# YceI-like family protein (MXAN_4543), Myxococcus xanthus

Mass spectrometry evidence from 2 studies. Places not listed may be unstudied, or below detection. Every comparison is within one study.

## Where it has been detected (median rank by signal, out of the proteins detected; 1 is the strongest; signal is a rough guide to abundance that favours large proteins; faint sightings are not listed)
cultured cells — rank 1100 of 4500 (2 studies, 1100 to 1200)

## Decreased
exponentially growing suspension cultures of Myxococcus xanthus DK1622 in CTT medium; ddiA deletion vs wild type: 1.5x (n=4)
exponentially growing suspension cultures of Myxococcus xanthus DK1622 in CTT medium; ddiA deletion vs wild type, both treated with mitomycin C for 5 h: 1.6x (n=4)